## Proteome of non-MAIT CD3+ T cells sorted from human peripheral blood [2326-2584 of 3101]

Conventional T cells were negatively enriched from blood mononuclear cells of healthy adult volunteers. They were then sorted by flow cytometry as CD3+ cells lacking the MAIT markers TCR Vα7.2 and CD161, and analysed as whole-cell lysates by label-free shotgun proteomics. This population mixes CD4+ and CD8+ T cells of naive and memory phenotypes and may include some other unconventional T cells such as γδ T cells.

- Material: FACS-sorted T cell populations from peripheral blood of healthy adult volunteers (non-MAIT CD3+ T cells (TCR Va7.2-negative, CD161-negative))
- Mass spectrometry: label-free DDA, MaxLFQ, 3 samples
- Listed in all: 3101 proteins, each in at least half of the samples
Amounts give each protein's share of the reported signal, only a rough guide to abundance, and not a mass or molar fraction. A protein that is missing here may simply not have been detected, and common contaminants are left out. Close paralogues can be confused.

- GTF2F2 General transcription factor IIF subunit 2: 19 ppm
- RPAP3 RNA polymerase II-associated protein 3: 19 ppm
- AGO2 Protein argonaute-2: 19 ppm
- ANKRD13A Ankyrin repeat domain-containing protein 13A: 19 ppm
- CTPS1 CTP synthase 1: 19 ppm
- PPIL4 Peptidyl-prolyl cis-trans isomerase-like 4: 19 ppm
- BRI3BP BRI3-binding protein: 19 ppm
- MCM3 DNA replication licensing factor MCM3: 19 ppm
- PIP4K2B Phosphatidylinositol 5-phosphate 4-kinase type-2 beta: 19 ppm
- DNAJC7 DnaJ homolog subfamily C member 7: 19 ppm
- COPS7A COP9 signalosome complex subunit 7a: 19 ppm
- MRPL19 Large ribosomal subunit protein bL19m: 19 ppm, detected in 2 of 3
- RAB22A Ras-related protein Rab-22A: 19 ppm
- DYNC1LI2 Cytoplasmic dynein 1 light intermediate chain 2: 19 ppm
- GBP4 Guanylate-binding protein 4: 19 ppm
- NIP7 60S ribosome subunit biogenesis protein NIP7 homolog: 19 ppm
- TBC1D1 TBC1 domain family member 1: 19 ppm
- CNTRL Centriolin: 19 ppm
- SDE2 Splicing regulator SDE2: 19 ppm
- NOL10 Nucleolar protein 10: 19 ppm
- UTP20 Small subunit processome component 20 homolog: 19 ppm
- METTL14 N(6)-adenosine-methyltransferase non-catalytic subunit METTL14: 19 ppm
- TMED7 Transmembrane emp24 domain-containing protein 7: 19 ppm
- TMEM33 Transmembrane protein 33: 19 ppm
- POLR2J/POLR2J3/POLR2J2 DNA-directed RNA polymerase II subunit RPB11-a: 19 ppm
- LRRC59 Leucine-rich repeat-containing protein 59: 19 ppm
- PTCD3 Small ribosomal subunit protein mS39: 19 ppm
- USP15 Ubiquitin carboxyl-terminal hydrolase 15: 19 ppm
- PHIP PH-interacting protein: 19 ppm
- ATP6V1G1/ATP6V1G2 V-type proton ATPase subunit G 1: 19 ppm
- CCDC124 Coiled-coil domain-containing protein 124: 19 ppm
- CFDP1 Craniofacial development protein 1: 19 ppm
- ACAD8 Isobutyryl-CoA dehydrogenase, mitochondrial: 19 ppm
- RALGAPB Ral GTPase-activating protein subunit beta: 19 ppm
- ADGRE5 Adhesion G protein-coupled receptor E5: 19 ppm
- ARFGEF1 Brefeldin A-inhibited guanine nucleotide-exchange protein 1: 19 ppm
- UBXN6 UBX domain-containing protein 6: 19 ppm
- APIP Methylthioribulose-1-phosphate dehydratase: 18 ppm
- M6PR Cation-dependent mannose-6-phosphate receptor: 18 ppm
- UTRN Utrophin: 18 ppm
- POLR2H DNA-directed RNA polymerases I, II, and III subunit RPABC3: 18 ppm
- HPF1 Histone PARylation factor 1: 18 ppm
- FRYL Protein furry homolog-like: 18 ppm
- PHF3 PHD finger protein 3: 18 ppm
- JAGN1 Protein jagunal homolog 1: 18 ppm
- NAXD ATP-dependent (S)-NAD(P)H-hydrate dehydratase: 18 ppm
- MAD1L1 Mitotic spindle assembly checkpoint protein MAD1: 18 ppm
- IFI35 Interferon-induced 35 kDa protein: 18 ppm
- ZC3H18 Zinc finger CCCH domain-containing protein 18: 18 ppm
- FAF1 FAS-associated factor 1: 18 ppm
- MBD1 Methyl-CpG-binding domain protein 1: 18 ppm
- VPS33A Vacuolar protein sorting-associated protein 33A: 18 ppm
- ISYNA1 Inositol-3-phosphate synthase 1: 18 ppm
- DCP1A mRNA-decapping enzyme 1A: 18 ppm
- ASMTL Probable bifunctional dTTP/UTP pyrophosphatase/methyltransferase protein: 18 ppm
- TFCP2 Alpha-globin transcription factor CP2: 18 ppm
- SIRPG Signal-regulatory protein gamma: 18 ppm, detected in 2 of 3
- MCMBP Mini-chromosome maintenance complex-binding protein: 18 ppm
- RPL36A Large ribosomal subunit protein eL42: 18 ppm, detected in 2 of 3
- NUCB2 Nucleobindin-2: 18 ppm
- TUBB6 Tubulin beta-6 chain: 18 ppm
- VPS37B Vacuolar protein sorting-associated protein 37B: 18 ppm
- QTRT1 Queuine tRNA-ribosyltransferase catalytic subunit 1: 18 ppm
- DOCK9 Dedicator of cytokinesis protein 9: 18 ppm
- USP11 Ubiquitin carboxyl-terminal hydrolase 11: 18 ppm
- AKNA Microtubule organization protein AKNA: 18 ppm
- POM121C Nuclear envelope pore membrane protein POM 121C: 18 ppm
- SLC44A2 Choline transporter-like protein 2: 18 ppm
- DERPC Decreased expression in renal and prostate cancer protein: 18 ppm
- HIKESHI Protein Hikeshi: 18 ppm
- MRPL37 Large ribosomal subunit protein mL37: 18 ppm
- COPS8 COP9 signalosome complex subunit 8: 18 ppm, detected in 2 of 3
- UTP18 U3 small nucleolar RNA-associated protein 18 homolog: 18 ppm, detected in 2 of 3
- DHX30 ATP-dependent RNA helicase DHX30: 18 ppm
- DDX52 Probable ATP-dependent RNA helicase DDX52: 18 ppm
- ACSL5 Long-chain-fatty-acid--CoA ligase 5: 18 ppm
- PECAM1 Platelet endothelial cell adhesion molecule: 18 ppm
- DCUN1D1 DCN1-like protein 1: 18 ppm, detected in 2 of 3
- CCS Copper chaperone for superoxide dismutase: 18 ppm
- TBCD Tubulin-specific chaperone D: 18 ppm
- ZMPSTE24 CAAX prenyl protease 1 homolog: 18 ppm
- TBC1D10A TBC1 domain family member 10A: 18 ppm
- DCTN4 Dynactin subunit 4: 18 ppm
- MICOS10 MICOS complex subunit MIC10: 18 ppm, detected in 2 of 3
- VWA8 von Willebrand factor A domain-containing protein 8: 17 ppm
- KAT7 Histone acetyltransferase KAT7: 17 ppm
- ACAD9 Complex I assembly factor ACAD9, mitochondrial: 17 ppm
- PDK1 [Pyruvate dehydrogenase (acetyl-transferring)] kinase isozyme 1, mitochondrial: 17 ppm
- THEMIS2 Protein THEMIS2: 17 ppm
- BRD2 Bromodomain-containing protein 2: 17 ppm
- IRF2BP2 Interferon regulatory factor 2-binding protein 2: 17 ppm
- CISD2 CDGSH iron-sulfur domain-containing protein 2: 17 ppm
- GGACT Gamma-glutamylaminecyclotransferase: 17 ppm
- BCKDHB 2-oxoisovalerate dehydrogenase subunit beta, mitochondrial: 17 ppm
- RRAGC/RRAGD Ras-related GTP-binding protein C: 17 ppm
- PPP2R5D Serine/threonine-protein phosphatase 2A 56 kDa regulatory subunit delta isoform: 17 ppm
- NOMO1/NOMO3/NOMO2 BOS complex subunit NOMO1: 17 ppm, detected in 2 of 3
- TM9SF3 Transmembrane 9 superfamily member 3: 17 ppm
- CRYL1 Lambda-crystallin homolog: 17 ppm
- ARFGAP3 ADP-ribosylation factor GTPase-activating protein 3: 17 ppm, detected in 2 of 3
- CTBS Di-N-acetylchitobiase: 17 ppm, detected in 2 of 3
- ZNF830 Zinc finger protein 830: 17 ppm, detected in 2 of 3
- FUNDC2 FUN14 domain-containing protein 2: 17 ppm
- NAA50 N-alpha-acetyltransferase 50: 17 ppm, detected in 2 of 3
- RAB43 Ras-related protein Rab-43: 17 ppm, detected in 2 of 3
- FAM162A Protein FAM162A: 17 ppm, detected in 2 of 3
- MEN1 Menin: 17 ppm
- GOLGB1 Golgin subfamily B member 1: 17 ppm
- TFIP11 Tuftelin-interacting protein 11: 17 ppm
- MRPL1 Large ribosomal subunit protein uL1m: 17 ppm
- CTSZ Cathepsin Z: 17 ppm
- HGH1 Protein HGH1 homolog: 17 ppm
- HARS2 Histidine--tRNA ligase, mitochondrial: 17 ppm
- UQCRQ Cytochrome b-c1 complex subunit 8: 17 ppm, detected in 2 of 3
- WAPL Wings apart-like protein homolog: 17 ppm
- DGUOK Deoxyguanosine kinase, mitochondrial: 17 ppm, detected in 2 of 3
- AGPAT1 1-acyl-sn-glycerol-3-phosphate acyltransferase alpha: 17 ppm
- NOC3L Nucleolar complex protein 3 homolog: 17 ppm
- CUL1 Cullin-1: 17 ppm
- ZZEF1 Zinc finger ZZ-type and EF-hand domain-containing protein 1: 17 ppm
- VAMP3 Vesicle-associated membrane protein 3: 17 ppm
- SLC2A3/SLC2A14 Solute carrier family 2, facilitated glucose transporter member 3: 17 ppm
- LAGE3 EKC/KEOPS complex subunit LAGE3: 17 ppm
- FBXO7 F-box only protein 7: 17 ppm
- POLR2I DNA-directed RNA polymerase II subunit RPB9: 17 ppm, detected in 2 of 3
- BLOC1S4 Biogenesis of lysosome-related organelles complex 1 subunit 4: 17 ppm
- DDX3Y ATP-dependent RNA helicase DDX3Y: 17 ppm, detected in 2 of 3
- TAF6 Transcription initiation factor TFIID subunit 6: 17 ppm
- RIOX1 Ribosomal oxygenase 1: 17 ppm
- PUM3 Pumilio homolog 3: 17 ppm
- AGFG2 Arf-GAP domain and FG repeat-containing protein 2: 17 ppm
- SYNRG Synergin gamma: 17 ppm
- CRTC2 CREB-regulated transcription coactivator 2: 17 ppm
- ARL6IP4 ADP-ribosylation factor-like protein 6-interacting protein 4: 17 ppm
- PLBD2 Putative phospholipase B-like 2: 16 ppm
- UTP3 Something about silencing protein 10: 16 ppm
- ACOT13 Acyl-coenzyme A thioesterase 13: 16 ppm, detected in 2 of 3
- AP1G2 AP-1 complex subunit gamma-like 2: 16 ppm
- PREB Guanine nucleotide-exchange factor SEC12: 16 ppm
- NUDCD1 NudC domain-containing protein 1: 16 ppm
- DPP9 Dipeptidyl peptidase 9: 16 ppm
- SPAG7 Sperm-associated antigen 7: 16 ppm
- RDH14 Retinol dehydrogenase 14: 16 ppm
- MAP4K2 Mitogen-activated protein kinase kinase kinase kinase 2: 16 ppm
- DDX50 ATP-dependent RNA helicase DDX50: 16 ppm
- TBC1D10B TBC1 domain family member 10B: 16 ppm
- GLB1 Beta-galactosidase: 16 ppm
- GSK3A Glycogen synthase kinase-3 alpha: 16 ppm
- PGGT1B Geranylgeranyl transferase type-1 subunit beta: 16 ppm
- HEXIM1 Protein HEXIM1: 16 ppm
- CYLD Ubiquitin carboxyl-terminal hydrolase CYLD: 16 ppm
- SCAF11 Protein SCAF11: 16 ppm
- PABPC4 Polyadenylate-binding protein 4: 16 ppm
- PGM2L1 Glucose 1,6-bisphosphate synthase: 16 ppm
- PPP2R5A Serine/threonine-protein phosphatase 2A 56 kDa regulatory subunit alpha isoform: 16 ppm
- CNOT9 CCR4-NOT transcription complex subunit 9: 16 ppm
- PES1 Pescadillo homolog: 16 ppm
- GMDS GDP-mannose 4,6 dehydratase: 16 ppm
- HECTD3 E3 ubiquitin-protein ligase HECTD3: 16 ppm
- ZNF148 Zinc finger protein 148: 16 ppm
- MOCS3 Adenylyltransferase and sulfurtransferase MOCS3: 16 ppm
- NDUFAF3 NADH dehydrogenase [ubiquinone] 1 alpha subcomplex assembly factor 3: 16 ppm
- BRCC3 Lys-63-specific deubiquitinase BRCC36: 16 ppm
- CCNK Cyclin-K: 16 ppm
- PSAT1 Phosphoserine aminotransferase: 16 ppm, detected in 2 of 3
- PPP4C Serine/threonine-protein phosphatase 4 catalytic subunit: 16 ppm
- REXO2 Oligoribonuclease, mitochondrial: 16 ppm
- EP400 E1A-binding protein p400: 15 ppm
- MAP2K4 Dual specificity mitogen-activated protein kinase kinase 4: 15 ppm
- OTUD6B Deubiquitinase OTUD6B: 15 ppm
- GNLY Granulysin: 15 ppm, detected in 2 of 3
- CHD2 Chromodomain-helicase-DNA-binding protein 2: 15 ppm
- SMARCA4 SWI/SNF-related matrix-associated actin-dependent regulator of chromatin subfamily A member 4: 15 ppm
- PTPRE Receptor-type tyrosine-protein phosphatase epsilon: 15 ppm
- GRPEL1 GrpE protein homolog 1, mitochondrial: 15 ppm
- TRMT6 tRNA (adenine(58)-N(1))-methyltransferase non-catalytic subunit TRM6: 15 ppm
- TRMT1L tRNA (guanine(27)-N(2))-dimethyltransferase: 15 ppm
- EIF2B3 Translation initiation factor eIF2B subunit gamma: 15 ppm
- TAF9 Transcription initiation factor TFIID subunit 9: 15 ppm
- NFATC2IP NFATC2-interacting protein: 15 ppm
- NUDT2 Bis(5'-nucleosyl)-tetraphosphatase [asymmetrical]: 15 ppm
- CYP20A1 Cytochrome P450 20A1: 15 ppm
- DTX3L E3 ubiquitin-protein ligase DTX3L: 15 ppm
- STK17B Serine/threonine-protein kinase 17B: 15 ppm
- HAT1 Histone acetyltransferase type B catalytic subunit: 15 ppm
- SELPLG P-selectin glycoprotein ligand 1: 15 ppm, detected in 2 of 3
- HMGCL Hydroxymethylglutaryl-CoA lyase, mitochondrial: 15 ppm, detected in 2 of 3
- TBK1 Serine/threonine-protein kinase TBK1: 15 ppm
- MPG DNA-3-methyladenine glycosylase: 15 ppm
- TRAPPC5 Trafficking protein particle complex subunit 5: 15 ppm
- MMAA Methylmalonic aciduria type A protein, mitochondrial: 15 ppm
- MFSD10 Major facilitator superfamily domain-containing protein 10: 15 ppm
- ACSS1 Acetyl-coenzyme A synthetase 2-like, mitochondrial: 15 ppm
- NBN Nibrin: 15 ppm
- SF3B4 Splicing factor 3B subunit 4: 15 ppm, detected in 2 of 3
- PMVK Phosphomevalonate kinase: 15 ppm
- DNASE2 Deoxyribonuclease-2-alpha: 15 ppm
- POLR1A DNA-directed RNA polymerase I subunit RPA1: 15 ppm
- TUBG1/TUBG2 Tubulin gamma-1 chain: 15 ppm
- TECPR1 Tectonin beta-propeller repeat-containing protein 1: 15 ppm
- NME1 Nucleoside diphosphate kinase A: 15 ppm
- PAF1 RNA polymerase II-associated factor 1 homolog: 15 ppm
- SERPINB8 Serpin B8: 15 ppm, detected in 2 of 3
- SYAP1 Synapse-associated protein 1: 15 ppm
- SELENOF Selenoprotein F: 15 ppm, detected in 2 of 3
- RAPGEF6 Rap guanine nucleotide exchange factor 6: 15 ppm
- IPO9 Importin-9: 15 ppm
- PIH1D1 PIH1 domain-containing protein 1: 15 ppm
- DPM3 Dolichol-phosphate mannosyltransferase subunit 3: 15 ppm
- MOB4 MOB-like protein phocein: 15 ppm
- DNMT1 DNA (cytosine-5)-methyltransferase 1: 15 ppm
- MRPL15 Large ribosomal subunit protein uL15m: 15 ppm
- GGA1 ADP-ribosylation factor-binding protein GGA1: 15 ppm
- THEM4 Acyl-coenzyme A thioesterase THEM4: 15 ppm, detected in 2 of 3
- IMP3 U3 small nucleolar ribonucleoprotein protein IMP3: 15 ppm
- VPS28 Vacuolar protein sorting-associated protein 28 homolog: 15 ppm, detected in 2 of 3
- ILVBL 2-hydroxyacyl-CoA lyase 2: 15 ppm
- FDXR NADPH:adrenodoxin oxidoreductase, mitochondrial: 15 ppm
- ATG5 Autophagy protein 5: 15 ppm
- HIP1R Huntingtin-interacting protein 1-related protein: 15 ppm
- PPOX Protoporphyrinogen oxidase: 14 ppm
- DNAJC11 DnaJ homolog subfamily C member 11: 14 ppm
- SNX9 Sorting nexin-9: 14 ppm
- INTS3 Integrator complex subunit 3: 14 ppm
- RAP1GAP2 Rap1 GTPase-activating protein 2: 14 ppm, detected in 2 of 3
- TMED4 Transmembrane emp24 domain-containing protein 4: 14 ppm, detected in 2 of 3
- ADNP Activity-dependent neuroprotector homeobox protein: 14 ppm
- MRPL16 Large ribosomal subunit protein uL16m: 14 ppm
- PARP14 Protein mono-ADP-ribosyltransferase PARP14: 14 ppm
- CARD8 Caspase recruitment domain-containing protein 8: 14 ppm
- QRICH1 Transcriptional regulator QRICH1: 14 ppm
- RBMXL1 RNA binding motif protein, X-linked-like-1: 14 ppm
- SUGP1 SURP and G-patch domain-containing protein 1: 14 ppm, detected in 2 of 3
- MIDEAS Mitotic deacetylase-associated SANT domain protein: 14 ppm
- PPME1 Protein phosphatase methylesterase 1: 14 ppm
- ATP6V1C1 V-type proton ATPase subunit C 1: 14 ppm
- LAMTOR3 Ragulator complex protein LAMTOR3: 14 ppm, detected in 2 of 3
- GSK3B Glycogen synthase kinase-3 beta: 14 ppm
- AARS2 Alanine--tRNA ligase, mitochondrial: 14 ppm
- RIPK1 Receptor-interacting serine/threonine-protein kinase 1: 14 ppm, detected in 2 of 3
- PMPCB Mitochondrial-processing peptidase subunit beta: 14 ppm
- SCRIB Protein scribble homolog: 14 ppm
- CIB1 Calcium and integrin-binding protein 1: 14 ppm
- USP4 Ubiquitin carboxyl-terminal hydrolase 4: 14 ppm
- NFS1 Cysteine desulfurase: 14 ppm
- HTT Huntingtin: 14 ppm
- ZNF638 Zinc finger protein 638: 14 ppm
- NADK2 NAD kinase 2, mitochondrial: 14 ppm
- GSKIP GSK3B-interacting protein: 14 ppm
- SOAT1 Sterol O-acyltransferase 1: 14 ppm
- CTSA Lysosomal protective protein: 14 ppm
- SMPD4 Sphingomyelin phosphodiesterase 4: 14 ppm
- HMCES Abasic site processing protein HMCES: 14 ppm
- ITSN2 Intersectin-2: 14 ppm
- CMTR1 Cap-specific mRNA (nucleoside-2'-O-)-methyltransferase 1: 14 ppm
- THOC3 THO complex subunit 3: 14 ppm, detected in 2 of 3
- ZPR1 Zinc finger protein ZPR1: 14 ppm
- CD81 CD81 antigen: 14 ppm
- CRAT Carnitine O-acetyltransferase: 14 ppm